Surface-associated proteins of wild-type Mycobacterium marinum extracted with Genapol X-080 (1 to 300 of 1500)

Wild-type Mycobacterium marinum was grown in liquid 7H9 medium, and proteins loosely bound to the cell envelope were stripped off intact bacteria with the mild detergent Genapol X-080 and analysed by label-free mass spectrometry. This surface fraction holds many proteins exported by the mycobacterial type VII (ESX) secretion systems, including the PE and PPE families. The strain carries an integrated tdTomato reporter plasmid.

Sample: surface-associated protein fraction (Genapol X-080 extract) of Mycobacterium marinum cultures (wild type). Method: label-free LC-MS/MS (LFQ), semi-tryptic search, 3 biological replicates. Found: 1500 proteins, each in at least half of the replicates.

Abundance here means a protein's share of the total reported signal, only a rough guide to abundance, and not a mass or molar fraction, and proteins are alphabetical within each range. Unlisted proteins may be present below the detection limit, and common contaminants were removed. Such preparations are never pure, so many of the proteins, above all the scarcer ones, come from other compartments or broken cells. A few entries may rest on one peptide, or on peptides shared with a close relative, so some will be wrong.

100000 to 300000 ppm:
Symbol	Protein
esxA	ESAT-6-like protein
MMAR_5440	ESX-1 secretion-associated protein EspF

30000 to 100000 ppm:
Gene name	Protein
esxB_1	ESAT-6-like protein
MMAR_1129	PPE family protein
MMAR_5439	Conserved hypothetical transmembrane protein
MMAR_5455	Conserved hypothetical alanine and proline rich protein

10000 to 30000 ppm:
Gene	Protein
espB	ESX-1 secretion-associated protein EspB
groEL2	Chaperonin GroEL
MMAR_1402	PPE family protein
tuf	Elongation factor Tu

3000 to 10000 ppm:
Gene name	Name
atpA	ATP synthase subunit alpha
atpD	ATP synthase subunit beta
fas	Fatty acid synthase Fas
hbhA	Iron-regulated heparin binding hemagglutinin HbhA
htrA	Serine protease HtrA (DegP protein)
MMAR_0722	Serine/threonine protein kinase
MMAR_0777	Conserved secreted protein
MMAR_1553	Conserved hypothetical secreted protein
MMAR_2381	Inv protein
MMAR_2440	Iron-regulated conserved protein
MMAR_2459	PE-PGRS family protein
MMAR_2586	Conserved secreted protein
MMAR_2929	Conserved hypothetical secreted protein
MMAR_3661	PPE family protein
MMAR_3665	PPE family protein
MMAR_5047	PPE family protein
MMAR_5448	PPE family protein
mpt64	Immunogenic protein Mpt64
mpt70	Major secreted immunogenic protein Mpt70
pepA	Serine protease PepA

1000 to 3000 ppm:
Gene	Protein
accA3	Biotin-dependent acyl-coenzyme A carboxylase alpha3 subunit
acpM	Acyl carrier protein
atpFH	ATP synthase subunit b-delta
cfp2	Low molecular weight antigen Cfp2
clpC1	ATP-dependent protease ATP-binding subunit ClpC1
cpsY	UDP-glucose-4-epimerase, CpsY
cut3	Cutinase
cut4	Cutinase
dnaK	Chaperone protein DnaK
dsbF	Soluble secreted antigen MPT53
esxN_1	ESAT-6-like protein
fadD2	Long-chain-fatty-acid--CoA ligase FadD13
fbpA	Secreted antigen 85-A FbpA
fbpC	Secreted antigen 85-C FbpC
fixB	Electron transfer flavoprotein subunit alpha
fusA	Elongation factor G
groEL1	Chaperonin GroEL
groES	Co-chaperonin GroES
hupB	DNA-binding protein HupB
iipA	Mycobacterial invasion and intracellular persistence protein, IipA
katG	Catalase-peroxidase
lpqR	D-alanyl-D-alanine dipeptidase
lprO	Lipoprotein LprO
mas	Phthioceranic/hydroxyphthioceranic acid synthase
mdh	Malate dehydrogenase
metK	S-adenosylmethionine synthase
mihF	Integration host factor
mkl	Probable ribonucleotide transport ATP-binding protein mkl
MMAR_0099	Non-ribosomal peptide synthetase
MMAR_0360	Short-chain type dehydrogenase/reductase
MMAR_0369	PE family protein
MMAR_0382	PE-PGRS family protein
MMAR_0559	Conserved exported protein
MMAR_0695	Conserved hypothetical secreted protein
MMAR_0724	Conserved hypothetical membrane protein
MMAR_0969	Conserved protein
MMAR_1178	Conserved secreted protein
MMAR_1442	PE-PGRS family protein
MMAR_1497	PPE family protein, PPE28
MMAR_1552	Conserved hypothetical secreted protein
MMAR_2047	Exported alanine and valine rich protein
MMAR_2235	PE-PGRS family protein, PE16
MMAR_2949	Peptidyl-prolyl cis-trans isomerase
MMAR_3530	Uncharacterized protein
MMAR_3583	Conserved hypothetical membrane protein
MMAR_3839	Conserved hypothetical secreted protein
MMAR_4187	PPE family protein
MMAR_4849	TIGR04255 family protein
MMAR_5013	PE-PGRS family protein
MMAR_5164	CRP-like cAMP-activated global transcriptional regulator
MMAR_5233	N-acetylmuramoyl-L-alanine amidase
MMAR_5417	PPE family protein
mmpS5_2	Conserved transmembrane protein, MmpS5_2
moxR1	Transcriptional regulatory protein, MoxR1
pepD	Serine protease PepD
pknH	non-specific serine/threonine protein kinase
pks5	Probable polyketide synthase Pks5
pra	Proline-rich antigen, Pra
rplJ	Large ribosomal subunit protein uL10
rpoA	DNA-directed RNA polymerase subunit alpha
rpoB	DNA-directed RNA polymerase subunit beta
rpoC	DNA-directed RNA polymerase subunit beta'
rpsA	Small ribosomal subunit protein bS1
tsf	Elongation factor Ts
wag31	Cell wall synthesis protein Wag31

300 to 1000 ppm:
Gene	Description
accD5	Propionyl-CoA carboxylase beta chain 5 AccD5
accD6	Biotin-dependent acetyl-/propionyl-coenzyme A carboxylase beta6 subunit
acn	Aconitate hydratase A
adk	Adenylate kinase
ahcY	Adenosylhomocysteinase
apa	Alanine and proline-rich secreted protein Apa
aroG	Phospho-2-dehydro-3-deoxyheptonate aldolase
aspS	Aspartate--tRNA(Asp/Asn) ligase
atpF	ATP synthase subunit b
atpG	ATP synthase gamma chain
cfp21	Cutinase
clpB	Chaperone protein ClpB
clpP1	ATP-dependent Clp protease proteolytic subunit
clpP2	ATP-dependent Clp protease proteolytic subunit
cspA	Probable cold shock protein A
cspA_1	Probable cold shock protein A
ctaC	cytochrome-c oxidase
cut1	Cutinase Cut1
cysA2	Sulfurtransferase
desA1	Putative acyl-[acyl-carrier-protein] desaturase DesA1
desA2	Acyl-[acyl-carrier protein] desaturase DesA2
eccC5	ESX-5 secretion system protein EccC5
echA8_2	Enoyl-CoA hydratase, EchA8_2
egtC	Gamma-glutamyl-hercynylcysteine sulfoxide hydrolase
eno	Enolase
espA	ESX-1 secretion-associated protein A, EspA
espG1	ESX-1 secretion-associated protein EspG1
espG5	ESX-5 secretion-associated protein EspG5
esxP_2	ESAT-6-like protein
fabG4	3-oxoacyl-[acyl-carrier protein] reductase FabG4
fadA	Acyl-CoA thiolase FadA
fadA2	Acetyl-CoA acyltransferase FadA2
fadB	Fatty oxidation protein FadB
fadD15_1	Acyl-CoA synthetase
fadD25	Fatty acyl-AMP ligase FadD25
fadD32	Long-chain-fatty-acid--AMP ligase FadD32
fadE19	Acyl-CoA dehydrogenase FadE19
fadE25	Probable acyl-CoA dehydrogenase fadE25
fadE4	Acyl-CoA dehydrogenase FadE4
fadE5	Broad-specificity linear acyl-CoA dehydrogenase FadE5
fbpB	Acyl-CoA:diacylglycerol acyltransferase
fbpD	Secreted Mpt51/Mpb51 antigen protein FbpD
fixA	Electron transfer flavoprotein subunit beta
ftsZ	Cell division protein FtsZ
gap	Glyceraldehyde-3-phosphate dehydrogenase
glnA1	Glutamine synthetase
gltA2	Citrate synthase
gnd1	6-phosphogluconate dehydrogenase, decarboxylating
guaB3	Inosine-5'-monophosphate (Imp) dehydrogenase, GuaB3
htpG	Chaperone protein HtpG
icd2	Isocitrate dehydrogenase [NADP]
iipB	Mycobacterial invasion and intracellular persistence protein, IipB
ilvC	Ketol-acid reductoisomerase (NADP(+))
infA	Translation initiation factor IF-1
inhA	Enoyl-[acyl-carrier-protein] reductase [NADH]
kasA	3-oxoacyl-[acyl-carrier protein] synthase 1 KasA
kasB	3-oxoacyl-[acyl-carrier protein] synthase 2 KasB
kgd	Multifunctional 2-oxoglutarate metabolism enzyme
lppX	Conserved lipoprotein LppX
lpqN	Conserved lipoprotein, LpqN
lprF	Conserved lipoprotein LprF
lprG	Conserved lipoprotein LprG
mmaA3	Methoxy mycolic acid synthase 3, MmaA3
mmaA4	Methoxy mycolic acid synthase 4, MmaA4
MMAR_0110	Oxidoreductase
MMAR_0225	Conserved hypothetical secreted protein
MMAR_0316	Conserved hypothetical secreted protein
MMAR_0370	PE family protein
MMAR_0383	PE family protein
MMAR_0384	PE family protein, PE4
MMAR_0435	Conserved secretory protein
MMAR_0443	Exported protein
MMAR_0476	Conserved membrane protein
MMAR_0567	Beta-1,3-glucanase
MMAR_0611	Iron-sulphur-binding reductase
MMAR_0804	Conserved membrane protein
MMAR_0970	UPF0336 protein MMAR_0970
MMAR_1067	Conserved protein
MMAR_1139	PPE family protein
MMAR_1179	Oxidoreductase
MMAR_1259	Conserved hypothetical membrane protein
MMAR_1333	Iron-regulated short-chain dehydrogenase/reductase
MMAR_1428	Uncharacterized protein
MMAR_1469	PPE family protein
MMAR_1521	Conserved protein
MMAR_1665	Conserved hypothetical membrane protein
MMAR_1670	Conserved membrane protein
MMAR_1744	Aldo-keto reductase MMAR_1744
MMAR_1747	Conserved membrane protein
MMAR_1911	Conserved hypothetical secreted protein
MMAR_1971	Conserved 35 kDa alanine rich protein
MMAR_1991	Conserved transmembrane alanine and glycine rich protein
MMAR_2268	Conserved ATP-binding protein ABC transporter
MMAR_2274	PE-PGRS family protein
MMAR_2404	Uncharacterized protein
MMAR_2453	PE family protein
MMAR_2478	Long-chain acyl-CoA synthase
MMAR_2537	DUF1490 domain-containing protein
MMAR_2591	PPE family protein, PPE8
MMAR_2704	Conserved protein
MMAR_2773	Chorismate mutase
MMAR_2786	Conserved secreted protein
MMAR_2802	Conserved membrane protein
MMAR_2822	PPE family protein
MMAR_2839	Immunogenic protein Mpt63
MMAR_2951	Chitinase/cellulase
MMAR_2953	Conserved hypothetical secreted protein
MMAR_3008	PE-PGRS family protein
MMAR_3229	Conserved protein
MMAR_3279	2-haloacid dehalogenase, configuration-inverting
MMAR_3290	PE-PGRS family protein
MMAR_3295	Exported protease
MMAR_3316	PE-PGRS family protein
MMAR_3402	PE-PGRS family protein
MMAR_3570	PE-PGRS family protein
MMAR_3728	PE-PGRS family protein, PE_PGRS2
MMAR_3818	Conserved protein
MMAR_3840	Conserved hypothetical secreted protein
MMAR_3875	PE-PGRS family protein
MMAR_3963	Conserved hypothetical secreted protein
MMAR_3984	PPE family protein
MMAR_4048	Conserved secreted protein
MMAR_4124	Conserved hypothetical secreted protein
MMAR_4135	Beta-carbonic anhydrase 1
MMAR_4153	Conserved hypothetical secreted protein
MMAR_4167	ESX-1 secretion-associated protein EspC
MMAR_4319	PPE family protein
MMAR_4371	Glycosyl hydrolase
MMAR_4489	Conserved hypothetical membrane protein
MMAR_4562	PE-PGRS family protein
MMAR_4682	Cyclase
MMAR_4912	Probable aldehyde dehydrogenase
MMAR_4919	Acyl-CoA:diacylglycerol acyltransferase
MMAR_4953	PE-PGRS family protein
MMAR_4979	Conserved hypothetical secreted protein
MMAR_5067	Conserved hypothetical secreted protein
MMAR_5087	Conserved membrane protein
MMAR_5156	Conserved hypothetical protease
MMAR_5232	Nucleoid-associated protein MMAR_5232
MMAR_5234	Conserved protein
MMAR_5287	Uncharacterized protein
MMAR_5443	Conserved hypothetical membrane protein
MMAR_5446	FtsK domain-containing protein
MMAR_5456	ESX-1 secretion-associated protein EspL
mmpL1	Conserved transmembrane transport protein MmpL1
moaB2	Pterin-4-alpha-carbinolamine dehydratase MoaB2
moxR2	Methanol dehydrogenase transcriptional regulatory protein MoxR2
mtc28	Secreted proline rich protein Mtc28
mtrA	DNA-binding response regulator MtrA
mycP5	Proline rich membrane-anchored mycosin MycP5
nuoF	NADH-quinone oxidoreductase subunit F
nuoG	NADH-quinone oxidoreductase
nusG	Transcription termination/antitermination protein NusG
pca	Pyruvate carboxylase
pcaA	Mycolic acid synthase PcaA
pecA	PE cleavage protein A
phoS2	Phosphate-binding protein
pks12	Polyketide synthase, Pks12
pks13	Polyketide synthase Pks13
pks15/1	Phenolphthiocerol synthesis polyketide synthase type I Pks15/1
pnp	Polyribonucleotide nucleotidyltransferase
pntAa	NAD(P) transhydrogenase subunit alpha part 1
ponA2	Bifunctional membrane-associated penicillin-binding protein 1A/1B PonA2
PPE10	PPE family protein PPE10
ppiA	Peptidyl-prolyl cis-trans isomerase
ppk	Polyphosphate kinase
ppsE	Phenolpthiocerol synthesis type-I polyketide synthase PpsE
priA	Phosphoribosyl isomerase A
purQ	Phosphoribosylformylglycinamidine synthase subunit PurQ
putA_1	Probable aldehyde dehydrogenase
qcrA	Cytochrome bc1 complex Rieske iron-sulfur subunit
rplL	Large ribosomal subunit protein bL12
rpsF	Small ribosomal subunit protein bS6
rpsH	Small ribosomal subunit protein uS8
sdhA	Succinate dehydrogenase flavoprotein subunit
sdhA_1	Succinate dehydrogenase (Iron-sulfur subunit), SdhA_1
serA1	D-3-phosphoglycerate dehydrogenase
sodC	Superoxide dismutase [Cu-Zn]
tal	Transaldolase
tig	Trigger factor
tpx	Thiol peroxidase
trpA	Tryptophan synthase alpha chain
trpC	Indole-3-glycerol phosphate synthase
umaA	Mycolic acid synthase UmaA

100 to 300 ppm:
Gene	Protein name
aceAb	isocitrate lyase
celA	Glucanase
dacB	D-alanyl-D-alanine carboxypeptidase DacB
fadD15	Long-chain-fatty-acid--CoA ligase FadD15
fum	Fumarate hydratase class II
glcB	Malate synthase G
glnB	Nitrogen regulatory protein P-II
lpqE	Conserved hypothetical lipoprotein LpqE
MMAR_0832	UPF0336 protein MMAR_0832
MMAR_0926	PPE family protein
MMAR_1130	PPE family protein
MMAR_1513	PPE family protein, PPE51
MMAR_1547	PE-PGRS family protein
MMAR_1550	PPE family protein
MMAR_2103	PE-PGRS family protein
MMAR_2367	Ketoacyl reductase
MMAR_2536	Probable copper-exporting P-type ATPase V
MMAR_2891	Conserved hypothetical secreted protein
MMAR_5166	Conserved protein with endoribonuclease L-PSP domain
phoP	Two-component system response phosphate regulon transcriptional regulator, PhoP
snzP	Pyridoxal 5'-phosphate synthase subunit PdxS

The ESX-1 substrate EsxA (ESAT-6) leads the list, followed by EspF; the PPE proteins MMAR_1129 and MMAR_1402, EsxB, EspB, many other PPE proteins and the secreted antigens Mpt64 and Mpt70 also rank high. Cytoplasmic proteins such as GroEL2, elongation factor Tu and ATP synthase subunits are also present, likely because detergent extraction releases some intracellular material. Values are each protein's share of the total signal in the sample, not absolute amounts.